Title: Protein changes in human testis with hypospermatogenesis compared with normal spermatogenesis

Testicular biopsies from azoospermic men with hypospermatogenesis were compared with biopsies showing complete spermatogenesis from men with obstructive azoospermia. In hypospermatogenesis all germ-cell stages are present, but in reduced numbers. The samples were formalin-fixed and paraffin-embedded and were analysed by label-free data-independent mass spectrometry.

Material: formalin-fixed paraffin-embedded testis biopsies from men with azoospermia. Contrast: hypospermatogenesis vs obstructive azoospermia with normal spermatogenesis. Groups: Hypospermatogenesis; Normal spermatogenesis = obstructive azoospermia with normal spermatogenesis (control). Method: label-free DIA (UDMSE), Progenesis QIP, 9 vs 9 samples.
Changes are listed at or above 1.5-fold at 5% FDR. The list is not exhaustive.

Of 2008 proteins tested, 83 were higher and 61 lower in “Hypospermatogenesis” than in “Normal spermatogenesis”.

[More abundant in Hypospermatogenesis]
RDH16 [O75452]; 84×
ESPN [B1AK53]; 17×
NSUN7 [Q8NE18]; 13×
VWA1 [Q6PCB0]; 9.9×
XRN2 [Q9H0D6]; 9.3×
ADH1C [P00326]; 8.7×
PRDM13 [Q9H4Q3]; 7.1×
MTAP [Q13126]; 6.7×
CHCHD6 [Q9BRQ6]; 6.2×
CPNE6 [O95741]; 6×
ANXA2P2 [A6NMY6]; 5.9×
ECI2 [O75521]; 4.4×
PALLD [Q8WX93]; 4.3×
GSS [P48637]; 4.2×
EEF1A2 [Q05639]; 4.1×
AIMP1 [Q12904]; 3.9×
RLIG1 [Q8N999]; 3.3×
ATP2B3 [Q16720]; 3.1×
LUC7L2 [Q9Y383]; 2.9×
PPIE [Q9UNP9]; 2.9×
NEURL3 [Q96EH8]; 2.8×
PDLIM5 [Q96HC4]; 2.8×
LCP1 [P13796]; 2.7×
PSME1 [Q06323]; 2.7×
FKBP5 [Q13451]; 2.6×
MAGEB4 [O15481]; 2.6×
HLA-A [P04439]; 2.6×
TOP2A [P11388]; 2.6×
CAST [P20810]; 2.6×
APOA1 [P02647]; 2.4×
IGHG2 [P01859]; 2.4×
MAP3K1 [Q13233]; 2.4×
CBX1 [P83916]; 2.3×
RIOX1 [Q9H6W3]; 2.3×
TXNRD1 [Q16881]; 2.3×
RBMX/RBMXL1 [P38159]; 2.3×
PDGFRA [P16234]; 2.2×
PLXNA4 [Q9HCM2]; 2.1×
MTRR [Q9UBK8]; 2.1×
SUCLG1 [P53597]; 2.1×
TRIM28 [Q13263]; 2.1×
HNRNPH2 [P55795]; 2.1×
XPNPEP1 [Q9NQW7]; 2.1×
ATP6V1B2 [P21281]; 2×
GBP1 [P32455]; 2×
PSMA5 [P28066]; 2×
TRA2A [Q13595]; 2×
FARP2 [O94887]; 2×
SATB2 [Q9UPW6]; 2×
NEFM [P07197]; 1.9×
SART3 [Q15020]; 1.9×
EDRF1 [Q3B7T1]; 1.9×
CT47A1 [Q5JQC4]; 1.9×
COL1A1 [P02452]; 1.9×
GNAI3 [P08754]; 1.9×
ERLIN2 [O94905]; 1.9×
TUBB1 [Q9H4B7]; 1.8×
DHX15 [O43143]; 1.8×
PAFAH1B1 [P43034]; 1.8×
CAPN2 [P17655]; 1.8×
COPG1 [Q9Y678]; 1.8×
CROCC [Q5TZA2]; 1.8×
TIAM2 [Q8IVF5]; 1.8×
LEMD2 [Q8NC56]; 1.8×
APEX1 [P27695]; 1.7×
NDUFV1 [P49821]; 1.7×
TMEM131L [A2VDJ0]; 1.7×
DNAJA2 [O60884]; 1.7×
EIF3D [O15371]; 1.7×
FIS1 [Q9Y3D6]; 1.7×
LAMP1 [P11279]; 1.7×
LAMA4 [Q16363]; 1.6×
MVP [Q14764]; 1.6×
SDHA [P31040]; 1.6×
COL4A2 [P08572]; 1.6×
ATP6V1B1 [P15313]; 1.6×
CDK14 [O94921]; 1.6×
MAT2A [P31153]; 1.5×
RAB5C [P51148]; 1.5×
EHD2 [Q9NZN4]; 1.5×
SNRNP40 [Q96DI7]; 1.5×
PSMB5 [P28074]; 1.5×
PGAM4 [Q8N0Y7]; 1.5×

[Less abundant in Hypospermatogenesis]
MAP3K15 [Q6ZN16]; 5.3×
VAV2 [P52735]; 4.3×
ACTL7B [Q9Y614]; 3.9×
RETREG2 [Q8NC44]; 3.2×
STT3B [Q8TCJ2]; 3.1×
ATG3 [Q9NT62]; 3.1×
CFAP58 [Q5T655]; 3×
YBX2 [Q9Y2T7]; 2.9×
UCHL3 [P15374]; 2.9×
STK26 [Q9P289]; 2.7×
RNF130/RNF150 [Q86XS8]; 2.7×
NUMA1 [Q14980]; 2.7×
EIF2S2 [P20042]; 2.6×
NDUFV2 [P19404]; 2.6×
SULT1A1 [P50225]; 2.4×
RAB3C [Q96E17]; 2.2×
VPS50 [Q96JG6]; 2.1×
H1-6/H1-5 [P22492]; 2.1×
CTPS1 [P17812]; 2.1×
CCDC186 [Q7Z3E2]; 2.1×
TKTL2 [Q9H0I9]; 2×
GPX4 [P36969]; 2×
DPM1 [O60762]; 2×
SLC2A14/SLC2A3 [Q8TDB8]; 1.9×
CLTA [P09496]; 1.9×
BPNT1 [O95861]; 1.9×
RBM17 [Q96I25]; 1.9×
SF3A3 [Q12874]; 1.9×
ATXN10 [Q9UBB4]; 1.9×
PABPC1 [P11940]; 1.8×
GRPEL1 [Q9HAV7]; 1.8×
LACTB2 [Q53H82]; 1.8×
GNAO1 [P09471]; 1.8×
ART3 [Q13508]; 1.8×
ZNF532 [Q9HCE3]; 1.8×
RANBP1 [P43487]; 1.7×
ACRBP [Q8NEB7]; 1.7×
EIF4G2 [P78344]; 1.7×
DNAJB4 [Q9UDY4]; 1.7×
PRMT1 [Q99873]; 1.7×
NTMT1 [Q9BV86]; 1.7×
UBE2M [P61081]; 1.7×
SPSB1 [Q96BD6]; 1.7×
PPT1 [P50897]; 1.6×
FERMT3 [Q86UX7]; 1.6×
ASRGL1 [Q7L266]; 1.6×
GNAT2 [P19087]; 1.6×
RPL35A [P18077]; 1.6×
G3BP1 [Q13283]; 1.6×
RAB33B [Q9H082]; 1.6×
CCS [O14618]; 1.6×
PSMA3 [P25788]; 1.6×
ZMYND10 [O75800]; 1.6×
WARS1 [P23381]; 1.5×
AARSD1 [Q9BTE6]; 1.5×
LSM6 [P62312]; 1.5×
ZNF444 [Q8N0Y2]; 1.5×
RAN [P62826]; 1.5×
BCAM [P50895]; 1.5×
MCM7 [P33993]; 1.5×
CPNE7 [Q9UBL6]; 1.5×

Several proteins of late germ cells and sperm assembly are lower, including ACTL7B, CFAP58, YBX2, histone H1t and TKTL2. Retinol dehydrogenase 16 and espin are higher, consistent with a larger share of somatic Sertoli tissue. The severity of hypospermatogenesis differs between patients, so the extent of the change varies from biopsy to biopsy.